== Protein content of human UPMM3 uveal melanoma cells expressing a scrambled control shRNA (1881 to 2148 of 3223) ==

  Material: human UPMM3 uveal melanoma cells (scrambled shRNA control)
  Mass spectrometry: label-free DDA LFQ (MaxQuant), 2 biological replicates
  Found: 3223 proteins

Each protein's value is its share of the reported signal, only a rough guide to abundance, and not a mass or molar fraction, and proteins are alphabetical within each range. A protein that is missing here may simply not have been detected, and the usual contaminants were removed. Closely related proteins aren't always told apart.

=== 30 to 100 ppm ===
symbol	name
D2HGDH	D-2-hydroxyglutarate dehydrogenase, mitochondrial
DERA	Deoxyribose-phosphate aldolase
HMOX2	Heme oxygenase 2
MTIF2	Translation initiation factor IF-2, mitochondrial
NDUFA9	NADH dehydrogenase [ubiquinone] 1 alpha subcomplex subunit 9, mitochondrial
NFIC	Nuclear factor 1 C-type
NUP107	Nuclear pore complex protein Nup107
PRXL2A	Peroxiredoxin-like 2A
RPL29	Large ribosomal subunit protein eL29
RPL37A	Large ribosomal subunit protein eL43
SEC13	Protein SEC13 homolog
TMEM205	Transmembrane protein 205
TOMM22	Mitochondrial import receptor subunit TOM22 homolog
UAP1L1	UDP-N-acetylhexosamine pyrophosphorylase-like protein 1
VAPB	Vesicle-associated membrane protein-associated protein B/C
VMP1	Vacuole membrane protein 1

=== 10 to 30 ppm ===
symbol	protein name
AAAS	Aladin
ABCB6	ATP-binding cassette sub-family B member 6
ABCD1	ATP-binding cassette sub-family D member 1
ABHD12	Lysophosphatidylserine lipase ABHD12
ABI1	Abl interactor 1
ABR	Active breakpoint cluster region-related protein
ACP2	Lysosomal acid phosphatase
ACSF3	Malonate--CoA ligase ACSF3, mitochondrial
ACSS2	Acetyl-coenzyme A synthetase, cytoplasmic
ACTR1B	Beta-centractin
ADPGK	ADP-dependent glucokinase
AIP	AH receptor-interacting protein
AK1	Adenylate kinase isoenzyme 1
AK3	GTP:AMP phosphotransferase AK3, mitochondrial
ALG1	Chitobiosyldiphosphodolichol beta-mannosyltransferase
ANKRD17	Ankyrin repeat domain-containing protein 17
ARFGAP2	ADP-ribosylation factor GTPase-activating protein 2
ARFGAP3	ADP-ribosylation factor GTPase-activating protein 3
ARHGEF7	Rho guanine nucleotide exchange factor 7
ATAD3B	ATPase family AAA domain-containing protein 3B
ATE1	Arginyl-tRNA--protein transferase 1
ATP5MK	ATP synthase F(0) complex subunit k, mitochondrial
ATP6V1E1	V-type proton ATPase subunit E 1
BCKDK	Branched-chain alpha-ketoacid dehydrogenase kinase
BIRC6	Dual E2 ubiquitin-conjugating enzyme/E3 ubiquitin-protein ligase BIRC6
BTF3L4	Transcription factor BTF3 homolog 4
BYSL	Bystin
BZW1	eIF5-mimic protein 2
CARS2	Probable cysteine--tRNA ligase, mitochondrial
CAT	Catalase
CCDC51	Mitochondrial potassium channel
CCDC6	Coiled-coil domain-containing protein 6
CD276	CD276 antigen
CHMP4B	Charged multivesicular body protein 4b
CLPTM1	Putative lipid scramblase CLPTM1
CMAS	N-acylneuraminate cytidylyltransferase
CMTR1	Cap-specific mRNA (nucleoside-2'-O-)-methyltransferase 1
CNTNAP1	Contactin-associated protein 1
COL19A1	Collagen alpha-1(XIX) chain
COPS3	COP9 signalosome complex subunit 3
COQ8B	Atypical kinase COQ8B, mitochondrial
COX20	Cytochrome c oxidase assembly protein COX20, mitochondrial
CPSF3	Cleavage and polyadenylation specificity factor subunit 3
CPT1A	Carnitine O-palmitoyltransferase 1, liver isoform
CRIP2	Cysteine-rich protein 2
CRTAP	Cartilage-associated protein
CSNK1A1/CSNK1A1L	Casein kinase I isoform alpha
CTBP2	C-terminal-binding protein 2
CUL2	Cullin-2
CYGB	Cytoglobin
DAD1	Dolichyl-diphosphooligosaccharide--protein glycosyltransferase subunit DAD1
DCTPP1	dCTP pyrophosphatase 1
DCXR	L-xylulose reductase
DDAH2	Putative hydrolase DDAH2
DDX20	Probable ATP-dependent RNA helicase DDX20
DDX47	Probable ATP-dependent RNA helicase DDX47
DIAPH2	Protein diaphanous homolog 2
DNAJC8	DnaJ homolog subfamily C member 8
DTD1	D-aminoacyl-tRNA deacylase 1
DUT	Deoxyuridine 5'-triphosphate nucleotidohydrolase, mitochondrial
ECHDC1	Ethylmalonyl-CoA decarboxylase
EFHD2	EF-hand domain-containing protein D2
EIF2B3	Translation initiation factor eIF2B subunit gamma
ELMO2	Engulfment and cell motility protein 2
ELP1	Elongator complex protein 1
ERGIC1	Endoplasmic reticulum-Golgi intermediate compartment protein 1
EXD2	Exonuclease 3'-5' domain-containing protein 2
EXOC3	Exocyst complex component 3
EXOSC10	Exosome complex component 10
FAF1	FAS-associated factor 1
FAHD1	Oxaloacetate tautomerase FAHD1, mitochondrial
FHIP2A	FHF complex subunit HOOK interacting protein 2A
FKBP2	Peptidyl-prolyl cis-trans isomerase FKBP2
FMNL2	Formin-like protein 2
GAB1	GRB2-associated-binding protein 1
GK/GK3	Glycerol kinase
GMPR2	GMP reductase 2
GNA13	Guanine nucleotide-binding protein subunit alpha-13
GNAI2	Guanine nucleotide-binding protein G(i) subunit alpha-2
GNAQ	Guanine nucleotide-binding protein G(q) subunit alpha
GNB4	Guanine nucleotide-binding protein subunit beta-4
GNG12	Guanine nucleotide-binding protein G(I)/G(S)/G(O) subunit gamma-12
GNPTAB	N-acetylglucosamine-1-phosphotransferase subunits alpha/beta
GPHN	Gephyrin
GPR161	G-protein coupled receptor 161
GPS1	COP9 signalosome complex subunit 1
GTF3C1	General transcription factor 3C polypeptide 1
GTF3C5	General transcription factor 3C polypeptide 5
HAT1	Histone acetyltransferase type B catalytic subunit
HDAC4	Histone deacetylase 4
HGH1	Protein HGH1 homolog
HINT2	Adenosine 5'-monophosphoramidase HINT2
HIP1	Huntingtin-interacting protein 1
HMGA1	High mobility group protein HMG-I/HMG-Y
HTATSF1	17S U2 SnRNP complex component HTATSF1
INPP5F	Phosphatidylinositide phosphatase SAC2
ITFG1	T-cell immunomodulatory protein
IWS1	Protein IWS1 homolog
KDM1A	Lysine-specific histone demethylase 1A
KLC4	Kinesin light chain 4
KPNA1	Importin subunit alpha-5
L2HGDH	L-2-hydroxyglutarate dehydrogenase, mitochondrial
LAMTOR3	Ragulator complex protein LAMTOR3
LARS2	Leucine--tRNA ligase, mitochondrial
MAGOHB	Protein mago nashi homolog 2
MAN2B1	Lysosomal alpha-mannosidase
MAP4K4	non-specific serine/threonine protein kinase
MARCKS	Myristoylated alanine-rich C-kinase substrate
MDC1	Mediator of DNA damage checkpoint protein 1
MERTK	Tyrosine-protein kinase Mer
MITF	Microphthalmia-associated transcription factor
MMP14	Matrix metalloproteinase-14
MPST	3-mercaptopyruvate sulfurtransferase
MRI1	Methylthioribose-1-phosphate isomerase
MROH1	Maestro heat-like repeat-containing protein family member 1
MRPL1	Large ribosomal subunit protein uL1m
MRPL38	Large ribosomal subunit protein mL38
MRPS22	Small ribosomal subunit protein mS22
MRPS30	Large ribosomal subunit protein mL65
MRPS9	Small ribosomal subunit protein uS9m
MSH3	DNA mismatch repair protein Msh3
MTPAP	Poly(A) RNA polymerase, mitochondrial
MTR	Methionine synthase
NAA50	N-alpha-acetyltransferase 50
NADK2	NAD kinase 2, mitochondrial
NBEAL1	Neurobeachin-like protein 1
NDUFAF7	Protein arginine methyltransferase NDUFAF7, mitochondrial
NEMF	Ribosome quality control complex subunit NEMF
NES	Nestin
NFKB2	Nuclear factor NF-kappa-B p100 subunit
NIT1	Deaminated glutathione amidase
NME1	Nucleoside diphosphate kinase A
NOC3L	Nucleolar complex protein 3 homolog
NOP14	Nucleolar protein 14
NPTN	Neuroplastin
NRAS	GTPase NRas
NUDT4	Diphosphoinositol polyphosphate phosphohydrolase 2
NUP188	Nucleoporin NUP188
NUP214	Nuclear pore complex protein Nup214
OSBP2	Oxysterol-binding protein 2
OSTF1	Osteoclast-stimulating factor 1
PABPN1	Polyadenylate-binding protein 2
PAIP1	Polyadenylate-binding protein-interacting protein 1
PAPSS1	Bifunctional 3'-phosphoadenosine 5'-phosphosulfate synthase 1
PAPSS2	Bifunctional 3'-phosphoadenosine 5'-phosphosulfate synthase 2
PCCB	Propionyl-CoA carboxylase beta chain, mitochondrial
PCYT1A	Choline-phosphate cytidylyltransferase A
PDAP1	28 kDa heat- and acid-stable phosphoprotein
PDK1	[Pyruvate dehydrogenase (acetyl-transferring)] kinase isozyme 1, mitochondrial
PDK3	[Pyruvate dehydrogenase (acetyl-transferring)] kinase isozyme 3, mitochondrial
PDLIM5	PDZ and LIM domain protein 5
PDLIM7	PDZ and LIM domain protein 7
PDP1	[Pyruvate dehydrogenase [acetyl-transferring]]-phosphatase 1, mitochondrial
PGRMC1	Membrane-associated progesterone receptor component 1
PIGK	GPI-anchor transamidase
PKD2	Polycystin-2
PLCB3	1-phosphatidylinositol 4,5-bisphosphate phosphodiesterase beta-3
PLRG1	Pleiotropic regulator 1
POLR1A	DNA-directed RNA polymerase I subunit RPA1
PPME1	Protein phosphatase methylesterase 1
PPP2R5A	Serine/threonine-protein phosphatase 2A 56 kDa regulatory subunit alpha isoform
PRKAA1	5'-AMP-activated protein kinase catalytic subunit alpha-1
PRKAA2	5'-AMP-activated protein kinase catalytic subunit alpha-2
PSMD10	26S proteasome non-ATPase regulatory subunit 10
PTGR3	Prostaglandin reductase 3
PURA	Transcriptional activator protein Pur-alpha
PURB	Transcriptional regulator protein Pur-beta
PWP2	Periodic tryptophan protein 2 homolog
QTRT2	Queuine tRNA-ribosyltransferase accessory subunit 2
RAB8A	Ras-related protein Rab-8A
RABEP1	Rab GTPase-binding effector protein 1
RABEP2	Rab GTPase-binding effector protein 2
RAE1	mRNA export factor RAE1
RAI14	Ankycorbin
RALA	Ras-related protein Ral-A
RALY	RNA-binding protein Raly
RANBP3	Ran-binding protein 3
RANBP9	Ran-binding protein 9
RB1CC1	RB1-inducible coiled-coil protein 1
RDH14	Retinol dehydrogenase 14
REEP5	Receptor expression-enhancing protein 5
RELA	Transcription factor p65
RING1	E3 ubiquitin-protein ligase RING1
RIPK1	Receptor-interacting serine/threonine-protein kinase 1
RMDN3	Regulator of microtubule dynamics protein 3
RNF40	E3 ubiquitin-protein ligase BRE1B
RPTOR	Regulatory-associated protein of mTOR
RRAS	Ras-related protein R-Ras
RTCA	RNA 3'-terminal phosphate cyclase
SCAMP1	Secretory carrier-associated membrane protein 1
SDC1	Syndecan-1
SEC24D	Protein transport protein Sec24D
SEH1L	Nucleoporin SEH1
SH3GLB2	Endophilin-B2
SHC1	SHC-transforming protein 1
SIL1	Nucleotide exchange factor SIL1
SIRT5	NAD-dependent protein deacylase sirtuin-5, mitochondrial
SKIC8	Superkiller complex protein 8
SLC25A32	Solute carrier family 25 member 32
SLC7A1	High affinity cationic amino acid transporter 1
SLK	STE20-like serine/threonine-protein kinase
SNRPE	Small nuclear ribonucleoprotein E
SNX25	Sorting nexin-25
SNX9	Sorting nexin-9
SOD2	Superoxide dismutase [Mn], mitochondrial
SORL1	Sortilin-related receptor
SPG7	Mitochondrial inner membrane m-AAA protease component paraplegin
SPIRE1	Protein spire homolog 1
SPNS1	Protein spinster homolog 1
SRRM1	Serine/arginine repetitive matrix protein 1
ST3GAL6	Type 2 lactosamine alpha-2,3-sialyltransferase
STK39	STE20/SPS1-related proline-alanine-rich protein kinase
STX12	Syntaxin-12
STXBP3	Syntaxin-binding protein 3
SUPT6H	Transcription elongation factor SPT6
SVIL	Supervillin
SYNE1	Nesprin-1
TAF15	TATA-binding protein-associated factor 2N
TAOK1	Serine/threonine-protein kinase TAO1
TGOLN2	Trans-Golgi network integral membrane protein 2
TIMM9	Mitochondrial import inner membrane translocase subunit Tim9
TMOD3	Tropomodulin-3
TOLLIP	Toll-interacting protein
TOP2A	DNA topoisomerase 2-alpha
TPMT	Thiopurine S-methyltransferase
TRA2B	Transformer-2 protein homolog beta
TRAPPC8	Trafficking protein particle complex subunit 8
TRMT61A	tRNA (adenine(58)-N(1))-methyltransferase catalytic subunit TRMT61A
TSR1	Pre-rRNA-processing protein TSR1 homolog
TTC1	Tetratricopeptide repeat protein 1
TTI1	TELO2-interacting protein 1 homolog
TUBGCP2	Gamma-tubulin complex component 2
UBE2K	Ubiquitin-conjugating enzyme E2 K
UBE2L3	Ubiquitin-conjugating enzyme E2 L3
UBFD1	Ubiquitin domain-containing protein UBFD1
UBR2	E3 ubiquitin-protein ligase UBR2
UBXN6	UBX domain-containing protein 6
UPF2	Regulator of nonsense transcripts 2
UQCRQ	Cytochrome b-c1 complex subunit 8
URI1	Unconventional prefoldin RPB5 interactor 1
USP10	Ubiquitin carboxyl-terminal hydrolase 10
VAMP3	Vesicle-associated membrane protein 3
VAV2	Guanine nucleotide exchange factor VAV2
VBP1	Prefoldin subunit 3
WASHC2A	WASH complex subunit 2A
WDR3	WD repeat-containing protein 3
WDR77	Methylosome protein WDR77
XPO4	Exportin-4
YTHDF2	YTH domain-containing family protein 2
YTHDF3	YTH domain-containing family protein 3
ZC3H7A	Zinc finger CCCH domain-containing protein 7A
ZPR1	Zinc finger protein ZPR1